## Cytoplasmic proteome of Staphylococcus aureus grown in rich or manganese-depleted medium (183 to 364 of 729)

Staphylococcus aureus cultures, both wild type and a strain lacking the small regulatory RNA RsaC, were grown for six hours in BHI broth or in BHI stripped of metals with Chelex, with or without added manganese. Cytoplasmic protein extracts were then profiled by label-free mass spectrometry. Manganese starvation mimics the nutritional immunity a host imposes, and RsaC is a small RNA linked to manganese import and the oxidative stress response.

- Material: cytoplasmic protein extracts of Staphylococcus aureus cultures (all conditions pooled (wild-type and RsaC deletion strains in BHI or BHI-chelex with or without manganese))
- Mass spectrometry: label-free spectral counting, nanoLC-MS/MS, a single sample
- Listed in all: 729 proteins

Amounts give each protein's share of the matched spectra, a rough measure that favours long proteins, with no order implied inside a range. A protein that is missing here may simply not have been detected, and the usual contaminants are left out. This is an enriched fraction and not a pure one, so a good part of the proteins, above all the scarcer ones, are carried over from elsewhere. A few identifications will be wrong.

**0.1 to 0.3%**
{"gene": "ACR79_03355", "protein_name": "DAK2 domain-containing protein"}
{"gene": "ACR79_04485", "protein_name": "Putative phosphoesterase ACR79_04485"}
{"gene": "ACR79_05010", "protein_name": "CsbD family general stress response protein"}
{"gene": "ACR79_07155", "protein_name": "Iron citrate ABC transporter substrate-binding protein"}
{"gene": "ACR79_09100", "protein_name": "Lipoprotein"}
{"gene": "alaS", "protein_name": "Alanine--tRNA ligase"}
{"gene": "argS", "protein_name": "Arginine--tRNA ligase"}
{"gene": "AS572_02275", "protein_name": "L-threonine 3-dehydrogenase"}
{"gene": "aspS", "protein_name": "Aspartate--tRNA ligase"}
{"gene": "atpF", "protein_name": "ATP synthase subunit b"}
{"gene": "bsaA", "protein_name": "Glutathione peroxidase"}
{"gene": "ccpA", "protein_name": "Catabolite control protein A"}
{"gene": "clpY", "protein_name": "ATP-dependent protease ATPase subunit HslU"}
{"gene": "ctc", "protein_name": "Large ribosomal subunit protein bL25"}
{"gene": "cysS", "protein_name": "Cysteine--tRNA ligase"}
{"gene": "D7S40_13445", "protein_name": "Lytic regulatory protein"}
{"gene": "def", "protein_name": "Peptide deformylase"}
{"gene": "der", "protein_name": "GTPase Der"}
{"gene": "dnaN", "protein_name": "Beta sliding clamp"}
{"gene": "E1948_00665", "protein_name": "Diacetyl reductase [(S)-acetoin forming]"}
{"gene": "ebpS", "protein_name": "Elastin-binding protein EbpS"}
{"gene": "efp", "protein_name": "Elongation factor P"}
{"gene": "EIH03_12135", "protein_name": "Aminotransferase class I/II-fold pyridoxal phosphate-dependent enzyme"}
{"gene": "fabH_1", "protein_name": "Beta-ketoacyl-[acyl-carrier-protein] synthase III"}
{"gene": "ftsA", "protein_name": "Cell division protein FtsA"}
{"gene": "G0Y31_02235", "protein_name": "Probable acetyl-CoA acyltransferase"}
{"gene": "gcvPA", "protein_name": "Probable glycine dehydrogenase (decarboxylating) subunit 1"}
{"gene": "gcvPB", "protein_name": "Probable glycine dehydrogenase (decarboxylating) subunit 2"}
{"gene": "gcvT", "protein_name": "Aminomethyltransferase"}
{"gene": "glpK", "protein_name": "Glycerol kinase"}
{"gene": "GO941_08925", "protein_name": "methenyltetrahydrofolate cyclohydrolase"}
{"gene": "GO942_12680", "protein_name": "Cof-type HAD-IIB family hydrolase"}
{"gene": "GQX37_02270", "protein_name": "ATP-binding cassette domain-containing protein"}
{"gene": "greA", "protein_name": "Transcription elongation factor GreA"}
{"gene": "grpE", "protein_name": "Protein GrpE"}
{"gene": "gyrA", "protein_name": "DNA gyrase subunit A"}
{"gene": "hemL1", "protein_name": "Glutamate-1-semialdehyde 2,1-aminomutase 1"}
{"gene": "hpf", "protein_name": "Ribosome hibernation promoting factor"}
{"gene": "hutI", "protein_name": "Imidazolonepropionase"}
{"gene": "infC", "protein_name": "Translation initiation factor IF-3"}
{"gene": "LB359_07960", "protein_name": "DUF4242 domain-containing protein"}
{"gene": "leuS", "protein_name": "Leucine--tRNA ligase"}
{"gene": "metK_1", "protein_name": "Methionine adenosyltransferase"}
{"gene": "metS", "protein_name": "Methionine--tRNA ligase"}
{"gene": "nadE", "protein_name": "NH(3)-dependent NAD(+) synthetase"}
{"gene": "nagD", "protein_name": "Acid sugar phosphatase"}
{"gene": "NCTC6133_00673", "protein_name": "3-hexulose-6-phosphate synthase"}
{"gene": "ndk", "protein_name": "Nucleoside diphosphate kinase"}
{"gene": "nrdE", "protein_name": "Ribonucleoside-diphosphate reductase"}
{"gene": "nusA_2", "protein_name": "Transcription termination protein NusA"}
{"gene": "ORF283", "protein_name": "D-alanine aminotransferase"}
{"gene": "pheT_3", "protein_name": "tRNA-binding domain-containing protein"}
{"gene": "polA", "protein_name": "DNA polymerase I"}
{"gene": "ppi", "protein_name": "Peptidyl-prolyl cis-trans isomerase"}
{"gene": "proS", "protein_name": "Proline--tRNA ligase"}
{"gene": "purE", "protein_name": "N5-carboxyaminoimidazole ribonucleotide mutase"}
{"gene": "purK", "protein_name": "N5-carboxyaminoimidazole ribonucleotide synthase"}
{"gene": "purM_1", "protein_name": "Phosphoribosylformylglycinamidine cyclo-ligase"}
{"gene": "purQ", "protein_name": "Phosphoribosylformylglycinamidine synthase subunit PurQ"}
{"gene": "purS", "protein_name": "Phosphoribosylformylglycinamidine synthase subunit PurS"}
{"gene": "pyrAA", "protein_name": "Carbamoyl phosphate synthase small chain"}
{"gene": "Q9Z5C7", "protein_name": "ribonucleoside-diphosphate reductase"}
{"gene": "rocD", "protein_name": "Ornithine aminotransferase"}
{"gene": "rplQ_2", "protein_name": "50S ribosomal protein L17"}
{"gene": "rplR", "protein_name": "Large ribosomal subunit protein uL18"}
{"gene": "rpmB", "protein_name": "Large ribosomal subunit protein bL28"}
{"gene": "rpmG2", "protein_name": "Large ribosomal subunit protein bL33"}
{"gene": "rpoZ", "protein_name": "DNA-directed RNA polymerase subunit omega"}
{"gene": "rpsO", "protein_name": "Small ribosomal subunit protein uS15"}
{"gene": "rpsQ", "protein_name": "Small ribosomal subunit protein uS17"}
{"gene": "rpsR", "protein_name": "Small ribosomal subunit protein bS18"}
{"gene": "rpsU", "protein_name": "Small ribosomal subunit protein bS21"}
{"gene": "SAMEA70245418_01674", "protein_name": "Probable transcriptional regulatory protein SAMEA70245418_01674"}
{"gene": "sarA", "protein_name": "Transcriptional regulator SarA"}
{"gene": "sarR", "protein_name": "HTH-type transcriptional regulator SarR"}
{"gene": "spoVG", "protein_name": "Putative septation protein SpoVG"}
{"gene": "ssbA", "protein_name": "Single-stranded DNA-binding protein"}
{"gene": "sucB", "protein_name": "Dihydrolipoyllysine-residue succinyltransferase component of 2-oxoglutarate dehydrogenase complex"}
{"gene": "sucD_2", "protein_name": "Succinyl-CoA ligase"}
{"gene": "sufD", "protein_name": "Fe-S cluster assembly protein SufD"}
{"gene": "TMSFP482_14500", "protein_name": "Biotin carboxylase"}
{"gene": "trpS", "protein_name": "Tryptophan--tRNA ligase"}
{"gene": "valS", "protein_name": "Valine--tRNA ligase"}
{"gene": "yflT", "protein_name": "Heat induced stress protein"}
{"gene": "yheA", "protein_name": "UPF0342 protein ACR79_14035"}

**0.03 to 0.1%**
{"gene_name": "A0A133Q056", "name": "Ribosome-binding factor A"}
{"gene_name": "A0AAP8CP98", "name": "ATP-dependent Clp protease ATP-binding subunit ClpL"}
{"gene_name": "ACR79_05720", "name": "Aldo/keto reductase"}
{"gene_name": "ACR79_06125", "name": "Glycosyl transferase family 2"}
{"gene_name": "adk", "name": "Adenylate kinase"}
{"gene_name": "argF", "name": "Ornithine carbamoyltransferase"}
{"gene_name": "argR_2", "name": "Arginine repressor"}
{"gene_name": "atpG", "name": "ATP synthase gamma chain"}
{"gene_name": "atpH", "name": "ATP synthase subunit delta"}
{"gene_name": "bclA", "name": "Putative long chain fatty acid-CoA ligase VraA"}
{"gene_name": "bkdAB", "name": "Pyruvate dehydrogenase E1 component subunit beta"}
{"gene_name": "BN1321_250035", "name": "UPF0154 protein BN1321_250035"}
{"gene_name": "BN1321_260064", "name": "DegV family protein"}
{"gene_name": "BN1321_310045", "name": "Lipoprotein"}
{"gene_name": "cdr_1", "name": "Coenzyme A disulfide reductase"}
{"gene_name": "clpB", "name": "Chaperone protein ClpB"}
{"gene_name": "cshA", "name": "DEAD-box ATP-dependent RNA helicase CshA"}
{"gene_name": "CV021_03690", "name": "PTS system MurNAc-GlcNAc-specific EIIBC component"}
{"gene_name": "CV021_08725", "name": "Uncharacterized protein"}
{"gene_name": "CV021_11910", "name": "NAD(P)-dependent dehydrogenase"}
{"gene_name": "degP", "name": "Serine protease HtrA-like"}
{"gene_name": "dltA", "name": "D-alanine--D-alanyl carrier protein ligase"}
{"gene_name": "DQU50_05110", "name": "Universal stress protein"}
{"gene_name": "DQU50_11520", "name": "Amidase domain-containing protein"}
{"gene_name": "EIH03_08750", "name": "DNA translocase FtsK"}
{"gene_name": "EIH03_11915", "name": "Orotidine 5'-phosphate decarboxylase"}
{"gene_name": "EIH03_15815", "name": "Fibrinogen-binding protein"}
{"gene_name": "ezrA", "name": "Septation ring formation regulator EzrA"}
{"gene_name": "femX", "name": "Lipid II:glycine glycyltransferase"}
{"gene_name": "ffh", "name": "Signal recognition particle protein"}
{"gene_name": "G0004_08445", "name": "NAD(P)/FAD-dependent oxidoreductase"}
{"gene_name": "G0Y27_11380", "name": "CHAP domain-containing protein"}
{"gene_name": "G0Y31_10005", "name": "RNA-binding transcriptional accessory protein"}
{"gene_name": "G0Z46_12745", "name": "6-phosphogluconate dehydrogenase, decarboxylating"}
{"gene_name": "GAY51_05500", "name": "Glucosamine-6-phosphate isomerase"}
{"gene_name": "gcp_3", "name": "tRNA N6-adenosine threonylcarbamoyltransferase"}
{"gene_name": "gcvH_2", "name": "Glycine cleavage system H protein"}
{"gene_name": "glcK", "name": "Glucokinase"}
{"gene_name": "GO793_00795", "name": "Cof-type HAD-IIB family hydrolase"}
{"gene_name": "GO814_09160", "name": "Alpha/beta fold hydrolase"}
{"gene_name": "gpmA", "name": "2,3-bisphosphoglycerate-dependent phosphoglycerate mutase"}
{"gene_name": "GQX52_03500", "name": "Putative long chain fatty acid-CoA ligase VraA"}
{"gene_name": "groES", "name": "Co-chaperonin GroES"}
{"gene_name": "gsaB", "name": "Glutamate-1-semialdehyde 2,1-aminomutase"}
{"gene_name": "gutB_5", "name": "Ribulose-5-phosphate reductase"}
{"gene_name": "gvpP", "name": "Exported protein"}
{"gene_name": "GZ130_01170", "name": "Alpha-keto-acid decarboxylase"}
{"gene_name": "GZ130_12980", "name": "MAP domain-containing protein"}
{"gene_name": "hisS", "name": "Histidine--tRNA ligase"}
{"gene_name": "hpt_1", "name": "Hypoxanthine phosphoribosyltransferase"}
{"gene_name": "LB359_11635", "name": "Molybdopterin molybdenumtransferase"}
{"gene_name": "mnmA", "name": "tRNA-specific 2-thiouridylase MnmA"}
{"gene_name": "modA", "name": "Molybdate-binding protein"}
{"gene_name": "murA", "name": "UDP-N-acetylglucosamine 1-carboxyvinyltransferase"}
{"gene_name": "murB", "name": "UDP-N-acetylenolpyruvoylglucosamine reductase"}
{"gene_name": "NCTC10702_02106", "name": "UPF0291 protein NCTC10702_02106"}
{"gene_name": "NCTC5664_03870", "name": "Exported protein"}
{"gene_name": "nusG", "name": "Transcription termination/antitermination protein NusG"}
{"gene_name": "panB", "name": "3-methyl-2-oxobutanoate hydroxymethyltransferase"}
{"gene_name": "pgm_1", "name": "2,3-bisphosphoglycerate-independent phosphoglycerate mutase"}
{"gene_name": "plsX", "name": "Phosphate acyltransferase"}
{"gene_name": "prfA", "name": "Peptide chain release factor 1"}
{"gene_name": "purF", "name": "Amidophosphoribosyltransferase"}
{"gene_name": "pyrB", "name": "Aspartate carbamoyltransferase"}
{"gene_name": "pyrC", "name": "Dihydroorotase"}
{"gene_name": "pyrG", "name": "CTP synthase"}
{"gene_name": "pyrH", "name": "Uridylate kinase"}
{"gene_name": "pyrR", "name": "Bifunctional protein PyrR"}
{"gene_name": "QU38_03775", "name": "Uridylyltransferase"}
{"gene_name": "QU38_05550", "name": "Probable quinol oxidase subunit 2"}
{"gene_name": "queF_1", "name": "NADPH-dependent 7-cyano-7-deazaguanine reductase"}
{"gene_name": "recA", "name": "Protein RecA"}
{"gene_name": "rho_1", "name": "Transcription termination factor Rho"}
{"gene_name": "rnj", "name": "Ribonuclease J"}
{"gene_name": "rny", "name": "Ribonuclease Y"}
{"gene_name": "rpmF", "name": "Large ribosomal subunit protein bL32"}
{"gene_name": "rpmG", "name": "Large ribosomal subunit protein bL33"}
{"gene_name": "rpoE", "name": "Probable DNA-directed RNA polymerase subunit delta"}
{"gene_name": "rsbW", "name": "Serine-protein kinase RsbW"}
{"gene_name": "SAMEA1531725_01914", "name": "Aldehyde dehydrogenase"}
{"gene_name": "secD", "name": "Multifunctional fusion protein"}
{"gene_name": "sepF", "name": "Cell division protein SepF"}
{"gene_name": "sodA", "name": "Superoxide dismutase"}
{"gene_name": "spxA_2", "name": "Arsenate reductase"}
{"gene_name": "srrA", "name": "Transcriptional regulatory protein SrrA"}
{"gene_name": "sufB", "name": "ABC superfamily ATP binding cassette transporter, membrane protein"}
{"gene_name": "tcdA", "name": "tRNA threonylcarbamoyladenosine dehydratase (T(6)A37 dehydratase)"}
{"gene_name": "tgt", "name": "Queuine tRNA-ribosyltransferase"}
{"gene_name": "TMSFP482_16460", "name": "Bifunctional 3-deoxy-7-phosphoheptulonate synthase/chorismate mutase"}
{"gene_name": "trxB", "name": "Thioredoxin reductase"}
{"gene_name": "tsf_2", "name": "Elongation factor Ts"}
{"gene_name": "tyrS", "name": "Tyrosine--tRNA ligase"}
{"gene_name": "ybeB", "name": "Ribosomal silencing factor RsfS"}
{"gene_name": "yfiY", "name": "Putative iron(III) dicitrate transporter binding lipoprotein"}
{"gene_name": "yqhT", "name": "M24 family metallopeptidase"}
{"gene_name": "yrzB", "name": "UPF0473 protein ACR79_01365"}
{"gene_name": "yutJ", "name": "Type II NADH:quinone oxidoreductase"}